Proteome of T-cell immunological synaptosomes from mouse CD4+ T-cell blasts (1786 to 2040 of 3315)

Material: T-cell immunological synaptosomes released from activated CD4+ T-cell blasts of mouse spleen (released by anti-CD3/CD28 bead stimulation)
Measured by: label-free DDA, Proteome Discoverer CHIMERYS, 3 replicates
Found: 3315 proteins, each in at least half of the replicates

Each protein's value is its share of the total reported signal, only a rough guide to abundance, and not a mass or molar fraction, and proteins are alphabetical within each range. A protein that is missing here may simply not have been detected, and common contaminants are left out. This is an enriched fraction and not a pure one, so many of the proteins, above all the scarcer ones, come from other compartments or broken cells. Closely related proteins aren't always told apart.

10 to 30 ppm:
Gene,Name,Known location
Aco1,Cytoplasmic aconitate hydratase,cytoplasm and cytosol
Acp3,Prostatic acid phosphatase,secreted and cell membrane
Acsl5,Long-chain-fatty-acid--CoA ligase 5,mitochondrion and endoplasmic reticulum
Afdn,Afadin,cell junction and adherens junction
Agfg1,Arf-GAP domain and FG repeat-containing protein 1,nucleus and cytoplasmic vesicle
Ak2,"Adenylate kinase 2, mitochondrial",mitochondrion
Ak3,"GTP:AMP phosphotransferase AK3, mitochondrial",mitochondrion
Aldh16a1,Aldehyde dehydrogenase family 16 member A1,
Ankle2,Ankyrin repeat and LEM domain-containing protein 2,endoplasmic reticulum
Ap1s1,AP-1 complex subunit sigma-1A,Golgi and cytoplasmic vesicle membrane
Ap3b1,AP-3 complex subunit beta-1,cytoplasmic vesicle and clathrin-coated vesicle membrane
Arhgap17,Rho GTPase-activating protein 17,membrane and cytoplasm
Arhgef2,Rho guanine nucleotide exchange factor 2,cytoplasm and cytoskeleton
Arl6ip1,ADP-ribosylation factor-like protein 6-interacting protein 1,endomembrane system and endoplasmic reticulum
Arxes2,Adipocyte-related X-chromosome expressed sequence 2,endoplasmic reticulum
Atp5pd,"ATP synthase peripheral stalk subunit d, mitochondrial",mitochondrion
Atp6v0d1,V-type proton ATPase subunit d 1,membrane and lysosome
Atp6v1e1,V-type proton ATPase subunit E 1,apical cell membrane and cytoplasmic vesicle
Atrx,Transcriptional regulator ATRX,nucleus and chromosome
Bdh1,"D-beta-hydroxybutyrate dehydrogenase, mitochondrial",mitochondrion
Camk2d,Calcium/calmodulin-dependent protein kinase type II subunit delta,cell membrane and sarcolemma
Cast,Calpastatin,
Cbr1,Carbonyl reductase [NADPH] 1,cytoplasm
Cbx3,Chromobox protein homolog 3,nucleus
Cc2d1a,Coiled-coil and C2 domain-containing protein 1A,cytoplasm and nucleus
Cd244,Natural killer cell receptor 2B4,membrane and cell membrane
Cd27,CD27 antigen,cell membrane
Cdc5l,Cell division cycle 5-like protein,nucleus and cytoplasm
Cdk5,Cyclin-dependent kinase 5,nucleus and cytoplasm
Clip1,CAP-Gly domain-containing linker protein 1,cytoplasm and cytoskeleton
Cnot11,CCR4-NOT transcription complex subunit 11,cytoplasm and nucleus
Cpsf3,Cleavage and polyadenylation specificity factor subunit 3,nucleus
Ctsb,Cathepsin B,lysosome and melanosome
Ctsc,Dipeptidyl peptidase 1,lysosome
Cyb5a,Cytochrome b5,endoplasmic reticulum and microsome membrane
Cyld,Ubiquitin carboxyl-terminal hydrolase CYLD,cytoplasm and perinuclear region
Dennd4b,DENN domain-containing protein 4B,Golgi
Dennd4c,DENN domain-containing protein 4C,cytoplasmic vesicle membrane and cell membrane
Dicer1,Endoribonuclease Dicer,cytoplasm
Dnaaf5,Dynein axonemal assembly factor 5,cytoplasm and cytoplasmic granule
Dnajb11,DnaJ homolog subfamily B member 11,endoplasmic reticulum
Dync1li1,Cytoplasmic dynein 1 light intermediate chain 1,cytoplasm and chromosome
Echdc1,Ethylmalonyl-CoA decarboxylase,cytoplasm and cytosol
Eci1,"Enoyl-CoA delta isomerase 1, mitochondrial",mitochondrion
Eef1e1,Eukaryotic translation elongation factor 1 epsilon-1,cytoplasm and nucleus
Eif2a,Eukaryotic translation initiation factor 2A,
Eif3d,Eukaryotic translation initiation factor 3 subunit D,cytoplasm
Eif3g,Eukaryotic translation initiation factor 3 subunit G,cytoplasm and nucleus
Eif3m,Eukaryotic translation initiation factor 3 subunit M,cytoplasm
Eif4a2,Eukaryotic initiation factor 4A-II,
Elp2,Elongator complex protein 2,cytoplasm and nucleus
Endod1,Endonuclease domain-containing 1 protein,secreted
Espl1,Separin,cytoplasm and nucleus
Espn,Espin,cytoplasm and cytoskeleton
Etfa,"Electron transfer flavoprotein subunit alpha, mitochondrial",mitochondrion
Etfb,Electron transfer flavoprotein subunit beta,mitochondrion
Evi2a,Protein EVI2A,membrane
Exoc1,Exocyst complex component 1,midbody and midbody ring
Exosc10,Exosome complex component 10,cytoplasm and nucleus
Fen1,Flap endonuclease 1,nucleus and nucleolus
Fxr2,RNA-binding protein FXR2,cytoplasm and cytoplasmic ribonucleoprotein granule
Gapvd1,GTPase-activating protein and VPS9 domain-containing protein 1,membrane and endosome
Gatd3,"Glutamine amidotransferase-like class 1 domain-containing protein 3, mitochondrial",mitochondrion
Gbp5,Guanylate-binding protein 5,cytoplasmic vesicle membrane and Golgi
Gch1,GTP cyclohydrolase 1,cytoplasm and nucleus
Gfus,GDP-L-fucose synthase,
Gnl3,Guanine nucleotide-binding protein-like 3,nucleus and nucleolus
Gnptab,N-acetylglucosamine-1-phosphotransferase subunits alpha/beta,Golgi
Gpd1l,Glycerol-3-phosphate dehydrogenase 1-like protein,cytoplasm
Gsr,"Glutathione reductase, mitochondrial",mitochondrion and cytoplasm
Gtf2i,General transcription factor II-I,cytoplasm and nucleus
Gzmc,Granzyme C,cytolytic granule
H2-Ab1,"H-2 class II histocompatibility antigen, A beta chain",membrane
H2-T23,"H-2 class I histocompatibility antigen, D-37 alpha chain",membrane
Hadha,"Trifunctional enzyme subunit alpha, mitochondrial",mitochondrion
Hadhb,"Trifunctional enzyme subunit beta, mitochondrial",mitochondrion and endoplasmic reticulum
Hbs1l,HBS1-like protein,cytoplasm
Heg1,Protein HEG homolog 1,cell membrane and cell junction
Hira,Protein HIRA,nucleus and pml body
Hm13,Signal peptide peptidase,endoplasmic reticulum and membrane
Hmox2,Heme oxygenase 2,microsome membrane and endoplasmic reticulum
Hnrnpa0,Heterogeneous nuclear ribonucleoprotein A0,nucleus
Hspbp1,Hsp70-binding protein 1,
Ifnar2,Interferon alpha/beta receptor 2,cell membrane and secreted
Il17ra,Interleukin-17 receptor A,cell membrane
Ints3,Integrator complex subunit 3,nucleus and cytoplasm
Ipo9,Importin-9,cytoplasm and nucleus
Itm2b,Integral membrane protein 2B,Golgi and cell membrane
Jak2,Tyrosine-protein kinase JAK2,endomembrane system and cytoplasm
Khsrp,Far upstream element-binding protein 2,nucleus and cytoplasm
Kif4,Chromosome-associated kinesin KIF4,nucleus and chromosome
Kifc1,Kinesin-like protein KIFC1,nucleus and cytoplasm
Klhl6,Kelch-like protein 6,
Krr1,KRR1 small subunit processome component homolog,nucleus and nucleolus
Ktn1,Kinectin,endoplasmic reticulum
Lamp2,Lysosome-associated membrane glycoprotein 2,lysosome and endosome membrane
Lamtor3,Ragulator complex protein LAMTOR3,late endosome membrane
Lancl2,LanC-like protein 2,nucleus and cytoplasm
Lats1,Serine/threonine-protein kinase LATS1,cytoplasm and cytoskeleton
Lgals3bp,Galectin-3-binding protein,secreted and extracellular space
Lrch1,Leucine-rich repeat and calponin homology domain-containing protein 1,cytoplasm
Lrrfip2,Leucine-rich repeat flightless-interacting protein 2,
Ltap1,Protein C1orf43 homolog,membrane and Golgi
Madd,MAP kinase-activating death domain protein,cell membrane and cytoplasm
Malt1,Mucosa-associated lymphoid tissue lymphoma translocation protein 1 homolog,cytoplasm and perinuclear region
Manf,Mesencephalic astrocyte-derived neurotrophic factor,secreted and endoplasmic reticulum
Map4,Microtubule-associated protein 4,cytoplasm and cytoskeleton
Me2,"NAD-dependent malic enzyme, mitochondrial",mitochondrion
Micall1,MICAL-like protein 1,recycling endosome membrane and late endosome membrane
Mob3a,MOB kinase activator 3A,
Mrps18b,Small ribosomal subunit protein mS40,mitochondrion
Msantd2,Myb/SANT-like DNA-binding domain-containing protein 2,
Msra,Mitochondrial peptide methionine sulfoxide reductase,mitochondrion and cytoplasm
Mtmr12,Myotubularin-related protein 12,cytoplasm and sarcoplasmic reticulum
Mtx1,Metaxin-1,mitochondrion
Myo10,Unconventional myosin-X,cytoplasm and cytosol
Myo1e,Unconventional myosin-Ie,cytoplasm and cell junction
Nanp,N-acylneuraminate-9-phosphatase,
Nap1l4,Nucleosome assembly protein 1-like 4,nucleus and cytoplasm
Ncbp3,Nuclear cap-binding protein subunit 3,nucleus and cytoplasm
Ndrg3,Protein NDRG3,
Ndufa8,NADH dehydrogenase [ubiquinone] 1 alpha subcomplex subunit 8,mitochondrion
Ndufs1,"NADH-ubiquinone oxidoreductase 75 kDa subunit, mitochondrial",mitochondrion
Ndufv1,"NADH dehydrogenase [ubiquinone] flavoprotein 1, mitochondrial",mitochondrion
Nebl,LIM zinc-binding domain-containing Nebulette,cytoplasm
Nek7,Serine/threonine-protein kinase Nek7,nucleus and cytoplasm
Nfkb2,Nuclear factor NF-kappa-B p100 subunit,nucleus and cytoplasm
Nol6,Nucleolar protein 6,nucleus and nucleolus
Nol7,U3 small nucleolar RNA-associated protein NOL7,nucleus and nucleolus
Nop58,Nucleolar protein 58,nucleus and nucleolus
Nsd1,"Histone-lysine N-methyltransferase, H3 lysine-36 specific",nucleus and chromosome
Nutf2,Nuclear transport factor 2,cytoplasm and cytosol
Ogdh,2-oxoglutarate dehydrogenase complex component E1,mitochondrion and nucleus
Osbp,Oxysterol-binding protein 1,cytoplasm and cytosol
Osbpl3,Oxysterol-binding protein-related protein 3,endoplasmic reticulum and cytoplasm
Osgep,tRNA N6-adenosine threonylcarbamoyltransferase,cytoplasm and nucleus
Pcm1,Pericentriolar material 1 protein,cytoplasm and cytoskeleton
Pcmt1,Protein-L-isoaspartate(D-aspartate) O-methyltransferase,cytoplasm and cytosol
Pcyt2,Ethanolamine-phosphate cytidylyltransferase,
Pdha1,"Pyruvate dehydrogenase E1 component subunit alpha, somatic form, mitochondrial",mitochondrion
Pdpk1,3-phosphoinositide-dependent protein kinase 1,cytoplasm and nucleus
Pds5b,Sister chromatid cohesion protein PDS5 homolog B,nucleus
Pfdn1,Prefoldin subunit 1,
Phactr4,Phosphatase and actin regulator 4,cytoplasm and cell projection
Phf5a,PHD finger-like domain-containing protein 5A,nucleus
Pi4k2a,Phosphatidylinositol 4-kinase type 2-alpha,Golgi and membrane raft
Plcg2,"1-phosphatidylinositol 4,5-bisphosphate phosphodiesterase gamma-2",membrane raft
Plek,Pleckstrin,
Pno1,RNA-binding protein PNO1,nucleus and nucleolus
Polr1b,DNA-directed RNA polymerase I subunit RPA2,nucleus and nucleolus
Polr2h,"DNA-directed RNA polymerases I, II, and III subunit RPABC3",nucleus and nucleolus
Prc1,Protein regulator of cytokinesis 1,nucleus and cytoplasm
Prim2,DNA primase large subunit,
Prkcd,Protein kinase C delta type,cytoplasm and perinuclear region
Prp4k,Serine/threonine-protein kinase PRP4 homolog,nucleus and chromosome
Prpf40a,Pre-mRNA-processing factor 40 homolog A,nucleus
Prps2,Ribose-phosphate pyrophosphokinase 2,
Psmc4,26S proteasome regulatory subunit 6B,cytoplasm and nucleus
Psme3,Proteasome activator complex subunit 3,nucleus and cytoplasm
Psmf1,Proteasome inhibitor PI31 subunit,cytoplasm and endoplasmic reticulum
Psmg1,Proteasome assembly chaperone 1,cytoplasm and endoplasmic reticulum
Psmg2,Proteasome assembly chaperone 2,nucleus
Psmg4,Proteasome assembly chaperone 4,
Ptpn11,Tyrosine-protein phosphatase non-receptor type 11,cytoplasm
Ptpn7,Tyrosine-protein phosphatase non-receptor type 7,cytoplasm and cytoskeleton
Pura,Transcriptional activator protein Pur-alpha,nucleus
Pycard,Apoptosis-associated speck-like protein containing a CARD,cytoplasm and inflammasome
Q8K207,Uncharacterized protein C1orf21 homolog,
Qsox1,Sulfhydryl oxidase 1,Golgi and secreted
Rab23,Ras-related protein Rab-23,cell membrane and cytoplasm
Rab9a,Ras-related protein Rab-9A,cell membrane and endoplasmic reticulum
Rad50,DNA repair protein RAD50,nucleus and chromosome
Rad51,DNA repair protein RAD51 homolog 1,nucleus and cytoplasm
Raver1,Ribonucleoprotein PTB-binding 1,nucleus and cytoplasm
Rbm28,RNA-binding protein 28,nucleus and nucleolus
Rbm45,RNA-binding protein 45,cytoplasm and nucleus
Rbpj,Recombining binding protein suppressor of hairless,nucleus and cytoplasm
Rcsd1,CapZ-interacting protein,
Rgs12,Regulator of G-protein signaling 12,nucleus and cytoplasm
Rif1,Telomere-associated protein RIF1,nucleus and chromosome
Rnf149,E3 ubiquitin-protein ligase RNF149,membrane
Rpia,Ribose-5-phosphate isomerase,
Scarb2,Lysosome membrane protein 2,lysosome
Scd2,Stearoyl-CoA desaturase 2,endoplasmic reticulum and microsome membrane
Scin,Scinderin,cytoplasm and cytoskeleton
Sdcbp2,Syntenin-2,cytoplasm and nucleus
Sec23a,Protein transport protein Sec23A,cytoplasmic vesicle and copii-coated vesicle membrane
Sec23ip,SEC23-interacting protein,cytoplasmic vesicle and copii-coated vesicle membrane
Sema7a,Semaphorin-7A,cell membrane
Serpinb6,Serpin B6,cytoplasm
Serpinf1,Pigment epithelium-derived factor,secreted and melanosome
Sf3a1,Splicing factor 3A subunit 1,nucleus
Sf3b1,Splicing factor 3B subunit 1,nucleus
Sgta,Small glutamine-rich tetratricopeptide repeat-containing protein alpha,cytoplasm and nucleus
Shcbp1,SHC SH2 domain-binding protein 1,midbody and cytoplasm
Sirt1,NAD-dependent protein deacetylase sirtuin-1,nucleus and pml body
Slamf7,SLAM family member 7,membrane
Slc43a2,Large neutral amino acids transporter small subunit 4,cell membrane and basolateral cell membrane
Slc7a6,Y+L amino acid transporter 2,cell membrane
Slc9a1,Sodium/hydrogen exchanger 1,cell membrane and basolateral cell membrane
Smad3,Mothers against decapentaplegic homolog 3,cytoplasm and nucleus
Smarcc1,SWI/SNF complex subunit SMARCC1,nucleus and cytoplasm
Smc1a,Structural maintenance of chromosomes protein 1A,nucleus and chromosome
Smpd4,Sphingomyelin phosphodiesterase 4,endoplasmic reticulum and Golgi
Sms,Spermine synthase,
Snip1,Smad nuclear-interacting protein 1,nucleus
Sntb1,Beta-1-syntrophin,cell membrane and sarcolemma
Spr,Sepiapterin reductase,cytoplasm
Ssr4,Translocon-associated protein subunit delta,endoplasmic reticulum
Stambp,STAM-binding protein,nucleus and membrane
Stat3,Signal transducer and activator of transcription 3,cytoplasm and nucleus
Stat6,Signal transducer and transcription activator 6,cytoplasm and nucleus
Stk11,Serine/threonine-protein kinase STK11,nucleus and cytoplasm
Stx6,Syntaxin-6,Golgi and recycling endosome membrane
Stx8,Syntaxin-8,membrane
Stxbp1,Syntaxin-binding protein 1,cytoplasm and cytosol
Sytl2,Synaptotagmin-like protein 2,melanosome membrane and cell membrane
Tada1,Transcriptional adapter 1,nucleus
Taok2,Serine/threonine-protein kinase TAO2,cytoplasmic vesicle membrane and cytoplasm
Tap1,Antigen peptide transporter 1,endoplasmic reticulum
Tars2,"Threonine--tRNA ligase, mitochondrial",mitochondrion
Tax1bp1,Tax1-binding protein 1 homolog,cytoplasm and mitochondrion
Tcea1,Transcription elongation factor A protein 1,nucleus
Tcerg1,Transcription elongation regulator 1,nucleus
Thoc2,THO complex subunit 2,nucleus and cytoplasm
Thrap3,Thyroid hormone receptor-associated protein 3,nucleus and nucleoplasm
Tnfaip8l1,Tumor necrosis factor alpha-induced protein 8-like protein 1,cytoplasm
Tnfrsf1b,Tumor necrosis factor receptor superfamily member 1B,membrane
Tnfsf11,Tumor necrosis factor ligand superfamily member 11,cell membrane and cytoplasm
Tnpo3,Transportin-3,nucleus and cytoplasm
Tradd,Tumor necrosis factor receptor type 1-associated DEATH domain protein,nucleus and cytoplasm
Traf2,TNF receptor-associated factor 2,cytoplasm
Treml2,Trem-like transcript 2 protein,cell membrane
Trim14,Tripartite motif-containing protein 14,mitochondrion and cytoplasmic vesicle
Trmt2a,tRNA (uracil-5-)-methyltransferase homolog A,cytoplasm and cytosol
Tspan4,Tetraspanin-4,membrane
Tufm,"Elongation factor Tu, mitochondrial",mitochondrion
Txk,Tyrosine-protein kinase TXK,cytoplasm and nucleus
Ubqln1,Ubiquilin-1,nucleus and cytoplasm
Uchl5,Ubiquitin carboxyl-terminal hydrolase isozyme L5,cytoplasm and nucleus
Ucp2,Dicarboxylate carrier UCP2,mitochondrion
Uevld,Ubiquitin-conjugating enzyme E2 variant 3,
Unc119b,Protein unc-119 homolog B,cell projection and cilium
Usp25,Ubiquitin carboxyl-terminal hydrolase 25,cytoplasm and nucleus
Vat1,Synaptic vesicle membrane protein VAT-1 homolog,cytoplasm and mitochondrion
Vps26a,Vacuolar protein sorting-associated protein 26A,cytoplasm and endosome membrane
Wdr37,WD repeat-containing protein 37,cytoplasm and nucleus
Wdr6,tRNA (34-2'-O)-methyltransferase regulator WDR6,cytoplasm
Wtap,Pre-mRNA-splicing regulator WTAP,nucleus and nucleoplasm
Xrcc5,X-ray repair cross-complementing protein 5,nucleus and nucleolus
Xylt2,Xylosyltransferase 2,Golgi and secreted
Ybx1,Y-box-binding protein 1,cytoplasm and nucleus
Ythdc2,3'-5' RNA helicase YTHDC2,cytoplasm and perinuclear region
Znf592,Zinc finger protein 592,nucleus
Znrf2,E3 ubiquitin-protein ligase ZNRF2,endosome membrane and lysosome